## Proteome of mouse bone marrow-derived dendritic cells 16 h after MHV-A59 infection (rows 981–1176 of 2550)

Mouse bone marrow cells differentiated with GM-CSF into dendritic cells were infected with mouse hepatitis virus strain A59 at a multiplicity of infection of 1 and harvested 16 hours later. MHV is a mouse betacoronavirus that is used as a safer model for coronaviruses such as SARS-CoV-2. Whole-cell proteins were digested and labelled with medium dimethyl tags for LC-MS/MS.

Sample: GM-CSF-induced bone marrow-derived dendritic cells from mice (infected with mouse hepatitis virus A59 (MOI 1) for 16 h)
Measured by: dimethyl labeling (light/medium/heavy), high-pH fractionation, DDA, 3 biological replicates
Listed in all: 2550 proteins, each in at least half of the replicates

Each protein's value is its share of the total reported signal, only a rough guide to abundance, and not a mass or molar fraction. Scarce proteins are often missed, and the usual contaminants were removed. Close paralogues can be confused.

981. Snrpb/Snrpn (Small nuclear ribonucleoprotein-associated protein B); 84 ppm
982. Adss2 (Adenylosuccinate synthetase isozyme 2); 84 ppm
983. Pla2g15 (Lysosomal phospholipase A and acyltransferase); 83 ppm
984. Pmm2 (Phosphomannomutase 2); 83 ppm
985. Psmb10 (Proteasome subunit beta type-10); 83 ppm
986. Cpne1 (Copine-1); 82 ppm
987. Hcls1 (Hematopoietic lineage cell-specific protein); 82 ppm
988. Pgls (6-phosphogluconolactonase); 82 ppm
989. Twf2 (Twinfilin-2); 82 ppm
990. Gsr (Glutathione reductase, mitochondrial); 82 ppm
991. Ndufb5 (NADH dehydrogenase [ubiquinone] 1 beta subcomplex subunit 5, mitochondrial); 81 ppm
992. Xpnpep1 (Xaa-Pro aminopeptidase 1); 81 ppm
993. Rab32 (Ras-related protein Rab-32); 81 ppm
994. Psmb7 (Proteasome subunit beta type-7); 81 ppm
995. Trim28 (Transcription intermediary factor 1-beta); 81 ppm
996. Pak2 (Serine/threonine-protein kinase PAK 2); 80 ppm
997. Cope (Coatomer subunit epsilon); 80 ppm
998. Otub1 (Ubiquitin thioesterase OTUB1); 80 ppm
999. Clec7a (C-type lectin domain family 7 member A); 79 ppm
1000. Ube2v2 (Ubiquitin-conjugating enzyme E2 variant 2); 79 ppm
1001. Wars1 (Tryptophan--tRNA ligase, cytoplasmic); 79 ppm
1002. Copz1 (Coatomer subunit zeta-1); 79 ppm
1003. Ndufs5 (NADH dehydrogenase [ubiquinone] iron-sulfur protein 5); 79 ppm
1004. Mtdh (Protein LYRIC); 79 ppm
1005. Nipbl (Nipped-B-like protein); 79 ppm
1006. Eif5 (Eukaryotic translation initiation factor 5); 78 ppm
1007. Ube2i (SUMO-conjugating enzyme UBC9); 78 ppm
1008. Tnpo1/Tnpo2 (Transportin-1); 78 ppm
1009. Ptgr3 (Prostaglandin reductase-3); 78 ppm
1010. Psmd7 (26S proteasome non-ATPase regulatory subunit 7); 78 ppm
1011. Decr1 (2,4-dienoyl-CoA reductase [(3E)-enoyl-CoA-producing], mitochondrial); 78 ppm
1012. Vps52 (Vacuolar protein sorting-associated protein 52 homolog); 78 ppm
1013. Top2b (DNA topoisomerase 2-beta); 78 ppm
1014. Aldh18a1 (Delta-1-pyrroline-5-carboxylate synthase); 77 ppm
1015. Psmb8 (Proteasome subunit beta type-8); 77 ppm
1016. Gspt1/Gspt2 (Eukaryotic peptide chain release factor GTP-binding subunit ERF3A); 77 ppm
1017. G3bp1 (Ras GTPase-activating protein-binding protein 1); 77 ppm
1018. Rab21 (Ras-related protein Rab-21); 77 ppm
1019. Snu13 (NHP2-like protein 1); 77 ppm
1020. Hnrnpa0 (Heterogeneous nuclear ribonucleoprotein A0); 77 ppm
1021. Pdxk (Pyridoxal kinase); 77 ppm
1022. Prkcb (Protein kinase C beta type); 77 ppm
1023. Ndufb4 (NADH dehydrogenase [ubiquinone] 1 beta subcomplex subunit 4); 76 ppm
1024. Nsdhl (Sterol-4-alpha-carboxylate 3-dehydrogenase, decarboxylating); 76 ppm
1025. Dok2 (Docking protein 2); 75 ppm
1026. Kif1a/Kif1b (Kinesin-like protein KIF1A); 75 ppm
1027. Ifitm3 (Interferon-induced transmembrane protein 3); 75 ppm
1028. Myo5a (Unconventional myosin-Va); 75 ppm
1029. Etfdh (Electron transfer flavoprotein-ubiquinone oxidoreductase, mitochondrial); 75 ppm
1030. Ptrh2 (Peptidyl-tRNA hydrolase 2, mitochondrial); 75 ppm
1031. Tm9sf4 (Transmembrane 9 superfamily member 4); 74 ppm
1032. Usp14 (Ubiquitin carboxyl-terminal hydrolase 14); 74 ppm
1033. Vapb (Vesicle-associated membrane protein-associated protein B); 74 ppm
1034. Hmox1 (Heme oxygenase 1); 74 ppm
1035. Fmnl1 (Formin-like protein 1); 74 ppm
1036. Nutf2 (Nuclear transport factor 2); 73 ppm
1037. Fscn1 (Fascin); 73 ppm
1038. Osbpl8 (Oxysterol-binding protein-related protein 8); 73 ppm
1039. Ist1 (IST1 homolog); 73 ppm
1040. Micos13 (MICOS complex subunit MIC13); 73 ppm
1041. Eif4b (Eukaryotic translation initiation factor 4B); 73 ppm
1042. Cbx3 (Chromobox protein homolog 3); 73 ppm
1043. Itgal (Integrin alpha-L); 73 ppm
1044. Ybx1 (Y-box-binding protein 1); 73 ppm
1045. Galnt7 (N-acetylgalactosaminyltransferase 7); 72 ppm
1046. Psmd14 (26S proteasome non-ATPase regulatory subunit 14); 72 ppm
1047. FAM120A (Constitutive coactivator of PPAR-gamma-like protein 1); 72 ppm
1048. Timm44 (Mitochondrial import inner membrane translocase subunit TIM44); 72 ppm
1049. Scamp1 (Secretory carrier-associated membrane protein 1); 72 ppm
1050. Ssr1 (Translocon-associated protein subunit alpha); 72 ppm
1051. Snrpd2 (Small nuclear ribonucleoprotein Sm D2); 72 ppm
1052. Hprt1 (Hypoxanthine-guanine phosphoribosyltransferase); 72 ppm
1053. Nt5c (5'(3')-deoxyribonucleotidase, cytosolic type); 72 ppm
1054. Apeh (Acylamino-acid-releasing enzyme); 72 ppm
1055. Gnas (Guanine nucleotide-binding protein G(s) subunit alpha isoforms short); 72 ppm
1056. Pafah1b1 (Platelet-activating factor acetylhydrolase IB subunit beta); 72 ppm
1057. Bak1 (Bcl-2 homologous antagonist/killer); 71 ppm
1058. Atp13a1 (Endoplasmic reticulum transmembrane helix translocase); 71 ppm
1059. Bin1 (Myc box-dependent-interacting protein 1); 71 ppm
1060. Dad1 (Dolichyl-diphosphooligosaccharide--protein glycosyltransferase subunit DAD1); 71 ppm
1061. Slc25a13 (Electrogenic aspartate/glutamate antiporter SLC25A13, mitochondrial); 71 ppm
1062. Pfdn2 (Prefoldin subunit 2); 70 ppm
1063. Pcbp2/Pcbp3 (Poly(rC)-binding protein 2); 70 ppm
1064. Ndufv2 (NADH dehydrogenase [ubiquinone] flavoprotein 2, mitochondrial); 70 ppm
1065. Emc8 (ER membrane protein complex subunit 8); 70 ppm
1066. Stx12 (Syntaxin-12); 70 ppm
1067. Cd180 (CD180 antigen); 69 ppm
1068. Atg7 (Ubiquitin-like modifier-activating enzyme ATG7); 69 ppm
1069. Lilrb4a/Lilrb4b (Leukocyte immunoglobulin-like receptor subfamily B member 4A); 69 ppm
1070. Sdcbp (Syntenin-1); 69 ppm
1071. Sec61b (Protein transport protein Sec61 subunit beta); 69 ppm
1072. Cyp51a1 (Lanosterol 14-alpha demethylase); 69 ppm
1073. Glg1 (Golgi apparatus protein 1); 69 ppm
1074. Flii (Protein flightless-1 homolog); 69 ppm
1075. Ahcyl2 (Putative adenosylhomocysteinase 3); 69 ppm
1076. Ndufs7 (NADH dehydrogenase [ubiquinone] iron-sulfur protein 7, mitochondrial); 69 ppm
1077. U2surp (U2 snRNP-associated SURP motif-containing protein); 69 ppm
1078. Bst2 (Bone marrow stromal antigen 2); 69 ppm
1079. Snrpd3 (Small nuclear ribonucleoprotein Sm D3); 69 ppm
1080. Pls3 (Plastin-3); 68 ppm
1081. Rigi (Antiviral innate immune response receptor RIG-I); 68 ppm
1082. Nfs1 (Cysteine desulfurase); 68 ppm
1083. Ncln (BOS complex subunit NCLN); 68 ppm
1084. Lypla1 (Acyl-protein thioesterase 1); 68 ppm
1085. Rbmxl1/Rbmx (RNA binding motif protein, X-linked-like-1); 67 ppm
1086. Eci2/Eci3 (Enoyl-CoA delta isomerase 2); 67 ppm
1087. Vrk1 (Serine/threonine-protein kinase VRK1); 67 ppm
1088. Ifit1 (Antiviral innate immune response effector IFIT1); 67 ppm
1089. Anp32b (Acidic leucine-rich nuclear phosphoprotein 32 family member B); 66 ppm
1090. Sptbn1 (Spectrin beta chain, non-erythrocytic 1); 66 ppm
1091. Eif3f (Eukaryotic translation initiation factor 3 subunit F); 66 ppm
1092. Emc1 (ER membrane protein complex subunit 1); 66 ppm
1093. Scamp3 (Secretory carrier-associated membrane protein 3); 66 ppm
1094. Dnajc3 (DnaJ homolog subfamily C member 3); 66 ppm
1095. Emc2 (ER membrane protein complex subunit 2); 66 ppm
1096. Ifit3 (Interferon-induced protein with tetratricopeptide repeats 3); 66 ppm
1097. F13a1 (Coagulation factor XIII A chain); 65 ppm
1098. Acot13 (Acyl-coenzyme A thioesterase 13); 65 ppm
1099. Dpm1 (Dolichol-phosphate mannosyltransferase subunit 1); 65 ppm
1100. Smarca5 (SWI/SNF-related matrix-associated actin-dependent regulator of chromatin subfamily A member 5); 65 ppm
1101. Htatip2 (Protein HTATIP2); 65 ppm
1102. Aprt (Adenine phosphoribosyltransferase); 65 ppm
1103. Lars1 (Leucine--tRNA ligase, cytoplasmic); 65 ppm
1104. Sec63 (Translocation protein SEC63 homolog); 65 ppm
1105. Dynlrb1 (Dynein light chain roadblock-type 1); 65 ppm
1106. Emc3 (ER membrane protein complex subunit 3); 65 ppm
1107. Synj2bp (Synaptojanin-2-binding protein); 64 ppm
1108. Rras (Ras-related protein R-Ras); 64 ppm
1109. Prpf19 (Pre-mRNA-processing factor 19); 64 ppm
1110. Pycr2 (Pyrroline-5-carboxylate reductase 2); 63 ppm
1111. Nt5c3a (Cytosolic 5'-nucleotidase 3A); 63 ppm
1112. Rcc1 (Regulator of chromosome condensation); 63 ppm
1113. Aco1 (Cytoplasmic aconitate hydratase); 63 ppm
1114. Ndufc2 (NADH dehydrogenase [ubiquinone] 1 subunit C2); 63 ppm
1115. Dhcr7 (7-dehydrocholesterol reductase); 63 ppm
1116. Cisd2 (CDGSH iron-sulfur domain-containing protein 2); 63 ppm
1117. Banf1 (Barrier-to-autointegration factor); 62 ppm
1118. Hdlbp (Vigilin); 62 ppm
1119. Cers6 (Ceramide synthase 6); 62 ppm
1120. Ifi211 (Interferon-activable protein 211); 62 ppm
1121. Srprb (Signal recognition particle receptor subunit beta); 62 ppm
1122. Plpbp (Pyridoxal phosphate homeostasis protein); 62 ppm
1123. Nup93 (Nuclear pore complex protein Nup93); 62 ppm
1124. Acaca (Acetyl-CoA carboxylase 1); 62 ppm
1125. Sec61g (Protein transport protein Sec61 subunit gamma); 62 ppm
1126. Eif4e (Eukaryotic translation initiation factor 4E); 62 ppm
1127. Stk10 (Serine/threonine-protein kinase 10); 62 ppm
1128. Sec31a (Protein transport protein Sec31A); 62 ppm
1129. Kgd4 (Alpha-ketoglutarate dehydrogenase component 4); 61 ppm
1130. Dnpep (Aspartyl aminopeptidase); 61 ppm
1131. Bcap29 (B-cell receptor-associated protein 29); 61 ppm
1132. Pdcd10 (Programmed cell death protein 10); 61 ppm, detected in 2 of 3
1133. Ola1 (Obg-like ATPase 1); 61 ppm
1134. Naa15 (N-alpha-acetyltransferase 15, NatA auxiliary subunit); 61 ppm
1135. Ccdc47 (PAT complex subunit CCDC47); 61 ppm
1136. Creld2 (Protein disulfide isomerase Creld2); 61 ppm
1137. Galns (N-acetylgalactosamine-6-sulfatase); 61 ppm
1138. Clptm1 (Putative lipid scramblase CLPTM1); 61 ppm
1139. Suclg2 (Succinate--CoA ligase [GDP-forming] subunit beta, mitochondrial); 61 ppm
1140. Phf5a (PHD finger-like domain-containing protein 5A); 61 ppm
1141. Ldhb (L-lactate dehydrogenase B chain); 61 ppm
1142. Tm9sf3 (Transmembrane 9 superfamily member 3); 60 ppm
1143. Siglec1 (Sialoadhesin); 60 ppm
1144. Cd14 (Monocyte differentiation antigen CD14); 60 ppm
1145. Pmpca (Mitochondrial-processing peptidase subunit alpha); 60 ppm
1146. Rab9a (Ras-related protein Rab-9A); 60 ppm
1147. Eif2ak2 (Interferon-induced, double-stranded RNA-activated protein kinase); 60 ppm
1148. Rexo2 (Oligoribonuclease, mitochondrial); 60 ppm
1149. Ap2s1 (AP-2 complex subunit sigma); 59 ppm
1150. Arf5 (ADP-ribosylation factor 5); 59 ppm
1151. Iars1 (Isoleucine--tRNA ligase, cytoplasmic); 59 ppm
1152. Eif6 (Eukaryotic translation initiation factor 6); 59 ppm
1153. Ca4 (Carbonic anhydrase 4); 59 ppm
1154. Eif2a (Eukaryotic translation initiation factor 2A); 59 ppm
1155. Apool (MICOS complex subunit Mic27); 59 ppm
1156. Stk24/Stk26 (Serine/threonine-protein kinase 24); 58 ppm
1157. Itgb1 (Integrin beta-1); 58 ppm
1158. Cbr3 (Carbonyl reductase [NADPH] 3); 58 ppm
1159. Atg3 (Ubiquitin-like-conjugating enzyme ATG3); 58 ppm
1160. Ndufa6 (NADH dehydrogenase [ubiquinone] 1 alpha subcomplex subunit 6); 58 ppm
1161. Psmb9 (Proteasome subunit beta type-9); 58 ppm
1162. Nup98 (Nuclear pore complex protein Nup98-Nup96); 58 ppm
1163. Gnai3 (Guanine nucleotide-binding protein G(i) subunit alpha-3); 58 ppm
1164. Yars1 (Tyrosine--tRNA ligase, cytoplasmic); 57 ppm
1165. Psmc5 (26S proteasome regulatory subunit 8); 57 ppm
1166. Aldh4a1 (Delta-1-pyrroline-5-carboxylate dehydrogenase, mitochondrial); 57 ppm
1167. Luc7l (Putative RNA-binding protein Luc7-like 1); 57 ppm
1168. Prps1 (Ribose-phosphate pyrophosphokinase 1); 57 ppm
1169. H2-DMb1 (Class II histocompatibility antigen, M beta 1 chain); 57 ppm
1170. Clpp (ATP-dependent Clp protease proteolytic subunit, mitochondrial); 57 ppm
1171. Timm50 (Mitochondrial import inner membrane translocase subunit TIM50); 57 ppm
1172. Ptbp1 (Polypyrimidine tract-binding protein 1); 56 ppm
1173. Numa1 (Nuclear mitotic apparatus protein 1); 56 ppm
1174. Mmut (Methylmalonyl-CoA mutase, mitochondrial); 56 ppm
1175. Fis1 (Mitochondrial fission 1 protein); 56 ppm
1176. Psmc4 (26S proteasome regulatory subunit 6B); 56 ppm